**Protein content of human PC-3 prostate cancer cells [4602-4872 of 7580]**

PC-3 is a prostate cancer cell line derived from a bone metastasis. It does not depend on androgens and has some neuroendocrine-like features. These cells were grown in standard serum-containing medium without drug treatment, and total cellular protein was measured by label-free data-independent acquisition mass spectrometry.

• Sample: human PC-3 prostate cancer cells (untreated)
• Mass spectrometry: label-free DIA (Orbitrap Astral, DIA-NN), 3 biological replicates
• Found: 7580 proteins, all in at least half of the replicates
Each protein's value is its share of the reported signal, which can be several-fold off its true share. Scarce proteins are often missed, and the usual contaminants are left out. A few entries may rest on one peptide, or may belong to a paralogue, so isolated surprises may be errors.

| Rank | Gene | Accession | Name | Amount (ppm) |
| --- | --- | --- | --- | --- |
| 4602 | ABI3BP | Q7Z7G0 | Target of Nesh-SH3 | 25 |
| 4603 | CBLB | Q13191 | E3 ubiquitin-protein ligase CBL-B | 25 |
| 4604 | RPL10 | F8W7C6 | Ribosomal protein L10 | 25 |
| 4605 | LMBRD1 | Q9NUN5 | Lysosomal cobalamin transport escort protein LMBD1 | 25 |
| 4606 | NRF1 | Q16656 | Nuclear respiratory factor 1 | 25 |
| 4607 | SPC24 | Q8NBT2 | Kinetochore protein Spc24 | 25 |
| 4608 | ANKMY2 | Q8IV38 | Ankyrin repeat and MYND domain-containing protein 2 | 25 |
| 4609 | SPOUT1 | Q5T280 | 28S rRNA (uridine-N(3))-methyltransferase | 25 |
| 4610 | FDX2 | Q6P4F2 | Ferredoxin-2, mitochondrial | 25 |
| 4611 | GNPDA2 | Q8TDQ7 | Glucosamine-6-phosphate deaminase 2 | 25 |
| 4612 | LTBR | P36941 | Tumor necrosis factor receptor superfamily member 3 | 25 |
| 4613 | YIF1A | O95070 | Protein YIF1A | 25 |
| 4614 | CDS2 | O95674 | Phosphatidate cytidylyltransferase 2 | 25 |
| 4615 | LRP10 | Q7Z4F1 | Low-density lipoprotein receptor-related protein 10 | 25 |
| 4616 | DCUN1D3 | Q8IWE4 | DCN1-like protein 3 | 25 |
| 4617 | KATNB1 | Q9BVA0 | Katanin p80 WD40 repeat-containing subunit B1 | 25 |
| 4618 | LTV1 | Q96GA3 | Protein LTV1 homolog | 25 |
| 4619 | WDR13 | Q9H1Z4 | WD repeat-containing protein 13 | 25 |
| 4620 | DCAF11 | Q8TEB1 | DDB1- and CUL4-associated factor 11 | 25 |
| 4621 | SLC25A16 | P16260 | Solute carrier family 25 member 16 | 25 |
| 4622 | MT-CO3 | P00414 | Cytochrome c oxidase subunit 3 | 25 |
| 4623 | FAM241A | Q8N8J7 | Uncharacterized protein FAM241A | 25 |
| 4624 | PHF23 | Q9BUL5 | PHD finger protein 23 | 25 |
| 4625 | ITM2C | Q9NQX7 | Integral membrane protein 2C | 25 |
| 4626 | PLGRKT | Q9HBL7 | Plasminogen receptor (KT) | 25 |
| 4627 | BBLN | Q9BUW7 | Bublin coiled-coil protein | 25 |
| 4628 | MIDEAS | A0A1C7CYX1 | Mitotic deacetylase associated SANT domain protein | 25 |
| 4629 | SSNA1 | O43805 | Microtubule nucleation factor SSNA1 | 25 |
| 4630 | AKAP9 | Q99996 | A-kinase anchor protein 9 | 25 |
| 4631 | BPHL | Q86WA6 | Serine hydrolase BPHL | 25 |
| 4632 | ATF7IP | Q6VMQ6 | Activating transcription factor 7-interacting protein 1 | 25 |
| 4633 | PNPLA4 | P41247 | Patatin-like phospholipase domain-containing protein 4 | 25 |
| 4634 | RPUSD3 | Q6P087 | Mitochondrial mRNA pseudouridine synthase RPUSD3 | 25 |
| 4635 | DENND6A | Q8IWF6 | Protein DENND6A | 24 |
| 4636 | ACTR8 | Q9H981 | Actin-related protein 8 | 24 |
| 4637 | PRUNE1 | Q86TP1 | Exopolyphosphatase PRUNE1 | 24 |
| 4638 | OTUD7B | Q6GQQ9 | OTU domain-containing protein 7B | 24 |
| 4639 | RUFY2 | Q8WXA3 | RUN and FYVE domain-containing protein 2 | 24 |
| 4640 | TIMM23/TIMM23B | O14925 | Mitochondrial import inner membrane translocase subunit Tim23 | 24 |
| 4641 | PLAT | P00750 | Tissue-type plasminogen activator | 24 |
| 4642 | COX5B | Q6FHJ9 | Cytochrome c oxidase subunit 5B, mitochondrial | 24 |
| 4643 | TBCE | Q15813 | Tubulin-specific chaperone E | 24 |
| 4644 | MSRB3 | Q8IXL7 | Methionine-R-sulfoxide reductase B3 | 24 |
| 4645 | F8A1 | P23610 | 40-kDa huntingtin-associated protein | 24 |
| 4646 | TMEM38B | Q9NVV0 | Trimeric intracellular cation channel type B | 24 |
| 4647 | TMEM128 | Q5BJH2 | Transmembrane protein 128 | 24 |
| 4648 | RRBP1 | A7BI36 | Ribosome-binding protein 1 | 24 |
| 4649 | HAUS6 | Q7Z4H7 | HAUS augmin-like complex subunit 6 | 24 |
| 4650 | PNKD | Q8N490 | Probable thioesterase PNKD | 24 |
| 4651 | VPS39 | Q96JC1 | Vam6/Vps39-like protein | 24 |
| 4652 | SAMD4B | Q5PRF9 | Protein Smaug homolog 2 | 24 |
| 4653 | UQCC1 | Q9NVA1 | Ubiquinol-cytochrome c reductase complex assembly factor 1 | 24 |
| 4654 | NOVA1 | P51513 | RNA-binding protein Nova-1 | 24 |
| 4655 | SNF8 | Q96H20 | Vacuolar-sorting protein SNF8 | 24 |
| 4656 | STEEP1 | Q9H5V9 | STING ER exit protein | 24 |
| 4657 | MAPK9 | P45984 | Mitogen-activated protein kinase 9 | 24 |
| 4658 | POLA1 | P09884 | DNA polymerase alpha catalytic subunit | 24 |
| 4659 | FOSL1 | P15407 | Fos-related antigen 1 | 24 |
| 4660 | EPCAM | P16422 | Epithelial cell adhesion molecule | 24 |
| 4661 | RRAGC | Q9HB90 | Ras-related GTP-binding protein C | 24 |
| 4662 | CPLX1 | O14810 | Complexin-1 | 24 |
| 4663 | DOCK1 | Q14185 | Dedicator of cytokinesis protein 1 | 24 |
| 4664 | KIFAP3 | Q92845 | Kinesin-associated protein 3 | 24 |
| 4665 | CRNKL1 | Q9BZJ0 | Crooked neck-like protein 1 | 24 |
| 4666 | GPRIN1 | Q7Z2K8 | G protein-regulated inducer of neurite outgrowth 1 | 24 |
| 4667 | EVI5L | Q96CN4 | EVI5-like protein | 24 |
| 4668 | ADAM17 | P78536 | Disintegrin and metalloproteinase domain-containing protein 17 | 24 |
| 4669 | GABPB1 | Q06547 | GA-binding protein subunit beta-1 | 24 |
| 4670 | SLC23A2 | Q9UGH3 | Solute carrier family 23 member 2 | 24 |
| 4671 | NPM1 | E5RGW4 | Nucleophosmin | 24 |
| 4672 | MANEA | Q5SRI9 | Glycoprotein endo-alpha-1,2-mannosidase | 24 |
| 4673 | FUCA2 | Q9BTY2 | Plasma alpha-L-fucosidase | 24 |
| 4674 | MUL1 | Q969V5 | Mitochondrial ubiquitin ligase activator of NFKB 1 | 24 |
| 4675 | RAC3 | P60763 | Ras-related C3 botulinum toxin substrate 3 | 24 |
| 4676 | WRNIP1 | Q96S55 | ATPase WRNIP1 | 24 |
| 4677 | MYO18A | Q92614 | Unconventional myosin-XVIIIa | 24 |
| 4678 | ITGAV | A5YM53 | Integrin alpha-V | 24 |
| 4679 | SHROOM1 | Q2M3G4 | Protein Shroom1 | 24 |
| 4680 | MORC2 | Q9Y6X9 | ATPase MORC2 | 24 |
| 4681 | CYP2S1 | Q96SQ9 | Cytochrome P450 2S1 | 24 |
| 4682 | MED23 | Q9ULK4 | Mediator of RNA polymerase II transcription subunit 23 | 24 |
| 4683 | NABP2 | Q9BQ15 | SOSS complex subunit B1 | 24 |
| 4684 | POP7 | O75817 | Ribonuclease P protein subunit p20 | 24 |
| 4685 | LPIN2 | Q92539 | Phosphatidate phosphatase LPIN2 | 24 |
| 4686 | GIT2 | Q14161 | ARF GTPase-activating protein GIT2 | 24 |
| 4687 | HAUS4 | Q9H6D7 | HAUS augmin-like complex subunit 4 | 24 |
| 4688 | SH3BGRL2 | Q9UJC5 | SH3 domain-binding glutamic acid-rich-like protein 2 | 24 |
| 4689 | COMMD4 | Q9H0A8 | COMM domain-containing protein 4 | 24 |
| 4690 | VPS52 | Q8N1B4 | Vacuolar protein sorting-associated protein 52 homolog | 24 |
| 4691 | PDE3A | Q14432 | cGMP-inhibited 3',5'-cyclic phosphodiesterase 3A | 24 |
| 4692 | RICTOR | Q6R327 | Rapamycin-insensitive companion of mTOR | 24 |
| 4693 | SAMD1 | Q6SPF0 | Sterile alpha motif domain-containing protein 1 | 24 |
| 4694 | CD33 | P20138 | Myeloid cell surface antigen CD33 | 24 |
| 4695 | TTL | Q8NG68 | Tubulin--tyrosine ligase | 24 |
| 4696 | CNPY3 | Q9BT09 | Protein canopy homolog 3 | 24 |
| 4697 | RAF1 | P04049 | RAF proto-oncogene serine/threonine-protein kinase | 24 |
| 4698 | RAB3A | P20336 | Ras-related protein Rab-3A | 24 |
| 4699 | CLCN7 | P51798 | H(+)/Cl(-) exchange transporter 7 | 24 |
| 4700 | ARHGEF7 | Q14155 | Rho guanine nucleotide exchange factor 7 | 24 |
| 4701 | RETREG2 | Q8NC44 | Reticulophagy regulator 2 | 24 |
| 4702 | MPDZ | O75970 | Multiple PDZ domain protein | 24 |
| 4703 | NDST2 | H7C032 | Sulfotransferase | 24 |
| 4704 | NKIRAS2 | Q9NYR9 | NF-kappa-B inhibitor-interacting Ras-like protein 2 | 24 |
| 4705 | KIFC1 | Q9BW19 | Kinesin-like protein KIFC1 | 24 |
| 4706 | TPK1 | Q9H3S4 | Thiamine pyrophosphokinase 1 | 24 |
| 4707 | FRYL | O94915 | Protein furry homolog-like | 24 |
| 4708 | BNIP3L | O60238 | BCL2/adenovirus E1B 19 kDa protein-interacting protein 3-like | 24 |
| 4709 | DNAJB14 | Q8TBM8 | DnaJ homolog subfamily B member 14 | 24 |
| 4710 | TAPT1 | Q6NXT6 | Transmembrane anterior posterior transformation protein 1 homolog | 24 |
| 4711 | PARVA | Q9NVD7 | Alpha-parvin | 24 |
| 4712 | MED6 | O75586 | Mediator of RNA polymerase II transcription subunit 6 | 24 |
| 4713 | SRGAP2/SRGAP2C/SRGAP2B | O75044 | SLIT-ROBO Rho GTPase-activating protein 2 | 24 |
| 4714 | VMA22 | Q96NT0 | Vacuolar ATPase assembly protein VMA22 | 24 |
| 4715 | SCFD2 | Q8WU76 | Sec1 family domain-containing protein 2 | 24 |
| 4716 | MGST2 | Q99735 | Microsomal glutathione S-transferase 2 | 24 |
| 4717 | GUK1 | A0A9L9PY41 | Guanylate kinase 1 | 24 |
| 4718 | NHEJ1 | Q9H9Q4 | Non-homologous end-joining factor 1 | 24 |
| 4719 | RUNX1 | Q01196 | Runt-related transcription factor 1 | 24 |
| 4720 | PIMREG | Q9BSJ6 | Protein PIMREG | 24 |
| 4721 | AGMAT | Q9BSE5 | Guanidino acid hydrolase, mitochondrial | 24 |
| 4722 | TMEM131 | Q92545 | Transmembrane protein 131 | 24 |
| 4723 | NSMCE1 | Q8WV22 | Non-structural maintenance of chromosomes element 1 homolog | 24 |
| 4724 | NUDT8 | Q8WV74 | Mitochondrial coenzyme A diphosphatase NUDT8 | 24 |
| 4725 | TRMU | O75648 | Mitochondrial tRNA-specific 2-thiouridylase 1 | 24 |
| 4726 | TMEM201 | Q5SNT2 | Transmembrane protein 201 | 24 |
| 4727 | ABCB4 | P21439 | Phosphatidylcholine translocator ABCB4 | 24 |
| 4728 | DNAJC21 | Q5F1R6 | DnaJ homolog subfamily C member 21 | 24 |
| 4729 | SNPH/SYBU | O15079 | Syntaphilin | 24 |
| 4730 | MED17 | Q9NVC6 | Mediator of RNA polymerase II transcription subunit 17 | 24 |
| 4731 | DDHD1 | Q8NEL9 | Phospholipase DDHD1 | 24 |
| 4732 | APPL2 | Q8NEU8 | DCC-interacting protein 13-beta | 24 |
| 4733 | IL6ST | P40189 | Interleukin-6 receptor subunit beta | 24 |
| 4734 | MRPL32 | Q9BYC8 | Large ribosomal subunit protein bL32m | 24 |
| 4735 | RSBN1 | Q5VWQ0 | Lysine-specific demethylase 9 | 24 |
| 4736 | PLAU | P00749 | Urokinase-type plasminogen activator | 23 |
| 4737 | KCTD15 | Q96SI1 | BTB/POZ domain-containing protein KCTD15 | 23 |
| 4738 | GHRHR | Q02643 | Growth hormone-releasing hormone receptor | 23 |
| 4739 | PSD3 | Q9NYI0 | PH and SEC7 domain-containing protein 3 | 23 |
| 4740 | FCHO2 | Q0JRZ9 | F-BAR domain only protein 2 | 23 |
| 4741 | SYNCRIP | A0A7I2YQV8 | Synaptotagmin binding cytoplasmic RNA interacting protein | 23 |
| 4742 | ARHGDIB | P52566 | Rho GDP-dissociation inhibitor 2 | 23 |
| 4743 | LRRC8A | Q8IWT6 | Volume-regulated anion channel subunit LRRC8A | 23 |
| 4744 | PPP1R12C | Q9BZL4 | Protein phosphatase 1 regulatory subunit 12C | 23 |
| 4745 | PPFIA1 | Q13136 | Liprin-alpha-1 | 23 |
| 4746 | C1orf198 | Q9H425 | Uncharacterized protein C1orf198 | 23 |
| 4747 | PTRH1 | Q86Y79 | Peptidyl-tRNA hydrolase | 23 |
| 4748 | PLCD3 | Q8N3E9 | 1-phosphatidylinositol 4,5-bisphosphate phosphodiesterase delta-3 | 23 |
| 4749 | CDC42EP2 | O14613 | Cdc42 effector protein 2 | 23 |
| 4750 | NSMCE2 | Q96MF7 | E3 SUMO-protein ligase NSE2 | 23 |
| 4751 | STARD9 | Q9P2P6 | StAR-related lipid transfer protein 9 | 23 |
| 4752 | FEZ2 | Q9UHY8 | Fasciculation and elongation protein zeta-2 | 23 |
| 4753 | SOAT1 | P35610 | Sterol O-acyltransferase 1 | 23 |
| 4754 | DVL1 | O14640 | Segment polarity protein dishevelled homolog DVL-1 | 23 |
| 4755 | B3KRK8 | B3KRK8 | Vimentin | 23 |
| 4756 | PARD6B | Q9BYG5 | Partitioning defective 6 homolog beta | 23 |
| 4757 | LGMN | Q99538 | Legumain | 23 |
| 4758 | CYB561A3 | Q8NBI2 | Lysosomal membrane ascorbate-dependent ferrireductase CYB561A3 | 23 |
| 4759 | GUF1 | Q8N442 | Translation factor GUF1, mitochondrial | 23 |
| 4760 | LYSMD3 | Q7Z3D4 | LysM and putative peptidoglycan-binding domain-containing protein 3 | 23 |
| 4761 | RPAP1 | Q9BWH6 | RNA polymerase II-associated protein 1 | 23 |
| 4762 | ZZEF1 | O43149 | Zinc finger ZZ-type and EF-hand domain-containing protein 1 | 23 |
| 4763 | MAP3K7 | O43318 | Mitogen-activated protein kinase kinase kinase 7 | 23 |
| 4764 | SYNE2 | Q8WXH0 | Nesprin-2 | 23 |
| 4765 | PAAF1 | Q9BRP4 | Proteasomal ATPase-associated factor 1 | 23 |
| 4766 | IRAK1 | P51617 | Interleukin-1 receptor-associated kinase 1 | 23 |
| 4767 | AFAP1 | Q8N556 | Actin filament-associated protein 1 | 23 |
| 4768 | XPO6 | Q96QU8 | Exportin-6 | 23 |
| 4769 | TSC2 | P49815 | Tuberin | 23 |
| 4770 | TIMM17A | Q99595 | Mitochondrial import inner membrane translocase subunit Tim17-A | 23 |
| 4771 | TOM1L2 | Q6ZVM7 | TOM1-like protein 2 | 23 |
| 4772 | RDH10 | Q8IZV5 | Retinol dehydrogenase 10 | 23 |
| 4773 | HTT | P42858 | Huntingtin | 23 |
| 4774 | COMMD5 | Q9GZQ3 | COMM domain-containing protein 5 | 23 |
| 4775 | INTS6 | Q9UL03 | Integrator complex subunit 6 | 23 |
| 4776 | TBC1D9B | Q66K14 | TBC1 domain family member 9B | 23 |
| 4777 | C5orf22 | Q49AR2 | UPF0489 protein C5orf22 | 23 |
| 4778 | HMGA1 | A0A994J434 | High mobility group protein HMG-I/HMG-Y | 23 |
| 4779 | TRIM65 | Q6PJ69 | E3 ubiquitin-protein ligase TRIM65 | 23 |
| 4780 | DMAC2L | Q99766 | ATP synthase subunit s, mitochondrial | 23 |
| 4781 | USP48 | Q86UV5 | Ubiquitin carboxyl-terminal hydrolase 48 | 23 |
| 4782 | NSD2 | O96028 | Histone-lysine N-methyltransferase NSD2 | 23 |
| 4783 | CACTIN | Q8WUQ7 | Splicing factor Cactin | 23 |
| 4784 | NBAS | A2RRP1 | NBAS subunit of NRZ tethering complex | 23 |
| 4785 | SELENOO | Q9BVL4 | Protein adenylyltransferase SelO, mitochondrial | 23 |
| 4786 | ARHGEF18/ARHGEF28 | Q6ZSZ5 | Rho guanine nucleotide exchange factor 18 | 23 |
| 4787 | ARK2N | Q96B23 | Protein ARK2N | 23 |
| 4788 | KMT2C | Q8NEZ4 | Histone-lysine N-methyltransferase 2C | 23 |
| 4789 | ASAP1 | Q9ULH1 | Arf-GAP with SH3 domain, ANK repeat and PH domain-containing protein 1 | 23 |
| 4790 | VPS37C | A5D8V6 | Vacuolar protein sorting-associated protein 37C | 23 |
| 4791 | INTS9 | Q9NV88 | Integrator complex subunit 9 | 23 |
| 4792 | INTS2 | Q9H0H0 | Integrator complex subunit 2 | 23 |
| 4793 | STS | P08842 | Steryl-sulfatase | 23 |
| 4794 | DDHD2 | O94830 | Triacylglycerol hydrolase DDHD2 | 23 |
| 4795 | HECTD3 | Q5T447 | E3 ubiquitin-protein ligase HECTD3 | 23 |
| 4796 | C2CD2 | Q9Y426 | C2 domain-containing protein 2 | 23 |
| 4797 | EEF1D | E9PK06 | Elongation factor 1-delta | 23 |
| 4798 | FBXO3 | Q9UK99 | F-box only protein 3 | 23 |
| 4799 | PRXL2B | Q8TBF2 | Prostamide/prostaglandin F synthase | 23 |
| 4800 | PCM1 | Q15154 | Pericentriolar material 1 protein | 23 |
| 4801 | CHEK2 | O96017 | Serine/threonine-protein kinase Chk2 | 23 |
| 4802 | SLC6A9 | P48067 | Sodium- and chloride-dependent glycine transporter 1 | 23 |
| 4803 | NDUFA1 | O15239 | NADH dehydrogenase [ubiquinone] 1 alpha subcomplex subunit 1 | 23 |
| 4804 | PARP12 | Q9H0J9 | Protein mono-ADP-ribosyltransferase PARP12 | 23 |
| 4805 | TIMELESS | Q9UNS1 | Protein timeless homolog | 23 |
| 4806 | MTARC1 | Q5VT66 | Mitochondrial amidoxime-reducing component 1 | 23 |
| 4807 | PPIC | P45877 | Peptidyl-prolyl cis-trans isomerase C | 23 |
| 4808 | ATP2C1 | P98194 | Calcium-transporting ATPase type 2C member 1 | 23 |
| 4809 | CIZ1 | Q9ULV3 | Cip1-interacting zinc finger protein | 23 |
| 4810 | NAF1 | Q96HR8 | H/ACA ribonucleoprotein complex non-core subunit NAF1 | 23 |
| 4811 | DPAGT1 | Q9H3H5 | UDP-N-acetylglucosamine--dolichyl-phosphate N-acetylglucosaminephosphotransferase | 23 |
| 4812 | HERC1 | Q15751 | Probable E3 ubiquitin-protein ligase HERC1 | 23 |
| 4813 | PDK2 | Q15119 | [Pyruvate dehydrogenase (acetyl-transferring)] kinase isozyme 2, mitochondrial | 23 |
| 4814 | SPRYD4 | Q8WW59 | SPRY domain-containing protein 4 | 23 |
| 4815 | SEL1L3 | Q68CR1 | Protein sel-1 homolog 3 | 23 |
| 4816 | SMYD2 | Q9NRG4 | N-lysine methyltransferase SMYD2 | 23 |
| 4817 | GBP1/GBP2 | P32455 | Guanylate-binding protein 1 | 23 |
| 4818 | TTN | Q8WZ42 | Titin | 23 |
| 4819 | PHF10 | Q8WUB8 | PHD finger protein 10 | 23 |
| 4820 | ZHX3 | Q9H4I2 | Zinc fingers and homeoboxes protein 3 | 23 |
| 4821 | ACTR5 | Q9H9F9 | Actin-related protein 5 | 23 |
| 4822 | CBX2 | Q14781 | Chromobox protein homolog 2 | 23 |
| 4823 | DPP8 | Q6V1X1 | Dipeptidyl peptidase 8 | 23 |
| 4824 | POLR2I | P36954 | DNA-directed RNA polymerase II subunit RPB9 | 23 |
| 4825 | TENT4B | Q8NDF8 | Terminal nucleotidyltransferase 4B | 23 |
| 4826 | NGRN | Q9NPE2 | Neugrin | 23 |
| 4827 | CYB561D2 | O14569 | Transmembrane reductase CYB561D2 | 22 |
| 4828 | EED | O75530 | Polycomb protein EED | 22 |
| 4829 | TBCEL | Q5QJ74 | Tubulin-specific chaperone cofactor E-like protein | 22 |
| 4830 | MIOS | Q9NXC5 | GATOR2 complex protein MIOS | 22 |
| 4831 | MALT1 | Q9UDY8 | Mucosa-associated lymphoid tissue lymphoma translocation protein 1 | 22 |
| 4832 | THRAP3 | Q05D20 | THRAP3 protein | 22 |
| 4833 | SPICE1 | Q8N0Z3 | Spindle and centriole-associated protein 1 | 22 |
| 4834 | EVPL | Q92817 | Envoplakin | 22 |
| 4835 | KLC2 | Q9H0B6 | Kinesin light chain 2 | 22 |
| 4836 | ENO3 | P13929 | Beta-enolase | 22 |
| 4837 | SPRED1 | Q7Z699 | Sprouty-related, EVH1 domain-containing protein 1 | 22 |
| 4838 | ARID5B | Q14865 | AT-rich interactive domain-containing protein 5B | 22 |
| 4839 | TMSB10 | P63313 | Thymosin beta-10 | 22 |
| 4840 | BAK1 | Q16611 | Bcl-2 homologous antagonist/killer | 22 |
| 4841 | DYRK1A/DYRK1B | Q13627 | Dual specificity tyrosine-phosphorylation-regulated kinase 1A | 22 |
| 4842 | SOS1 | Q07889 | Son of sevenless homolog 1 | 22 |
| 4843 | MZT2B/MZT2A | Q6NZ67 | Mitotic-spindle organizing protein 2B | 22 |
| 4844 | BACC1 | Q8IXM2 | BPTF-associated chromatin complex component 1 | 22 |
| 4845 | MUC13 | Q9H3R2 | Mucin-13 | 22 |
| 4846 | ZNG1A/ZNG1B | Q9BRT8 | Zinc-regulated GTPase metalloprotein activator 1A | 22 |
| 4847 | SERINC1 | Q9NRX5 | Serine incorporator 1 | 22 |
| 4848 | TMEM132A | Q24JP5 | Transmembrane protein 132A | 22 |
| 4849 | TAF10 | Q12962 | Transcription initiation factor TFIID subunit 10 | 22 |
| 4850 | PRPF38A | Q8NAV1 | Pre-mRNA-splicing factor 38A | 22 |
| 4851 | HDGFL3 | Q9Y3E1 | Hepatoma-derived growth factor-related protein 3 | 22 |
| 4852 | NEBL/NEB | O76041 | Nebulette | 22 |
| 4853 | YAF2 | Q8IY57 | YY1-associated factor 2 | 22 |
| 4854 | PRR12 | Q9ULL5 | Proline-rich protein 12 | 22 |
| 4855 | SNAP47 | Q5SQN1 | Synaptosomal-associated protein 47 | 22 |
| 4856 | P3H4 | Q92791 | Endoplasmic reticulum protein SC65 | 22 |
| 4857 | ARL6IP4 | Q66PJ3 | ADP-ribosylation factor-like protein 6-interacting protein 4 | 22 |
| 4858 | TTYH3 | Q9C0H2 | Protein tweety homolog 3 | 22 |
| 4859 | CPNE8 | Q86YQ8 | Copine-8 | 22 |
| 4860 | KMT2D | O14686 | Histone-lysine N-methyltransferase 2D | 22 |
| 4861 | TAF6L | Q9Y6J9 | TAF6-like RNA polymerase II p300/CBP-associated factor-associated factor 65 kDa subunit 6L | 22 |
| 4862 | NKAP | Q8N5F7 | NF-kappa-B-activating protein | 22 |
| 4863 | GLE1 | Q53GS7 | mRNA export factor GLE1 | 22 |
| 4864 | PALMD | Q9NP74 | Palmdelphin | 22 |
| 4865 | SLC6A6 | P31641 | Sodium- and chloride-dependent taurine transporter | 22 |
| 4866 | DDX59 | Q5T1V6 | Probable ATP-dependent RNA helicase DDX59 | 22 |
| 4867 | ELMO1 | Q92556 | Engulfment and cell motility protein 1 | 22 |
| 4868 | MED8 | Q96G25 | Mediator of RNA polymerase II transcription subunit 8 | 22 |
| 4869 | ONECUT2/ONECUT1/ONECUT3 | O95948 | One cut domain family member 2 | 22 |
| 4870 | DYNC1I2 | E7EQL5 | Dynein cytoplasmic 1 intermediate chain 2 | 22 |
| 4871 | C14orf119 | Q9NWQ9 | Uncharacterized protein C14orf119 | 22 |
| 4872 | NAA38 | Q9BRA0 | N-alpha-acetyltransferase 38, NatC auxiliary subunit | 22 |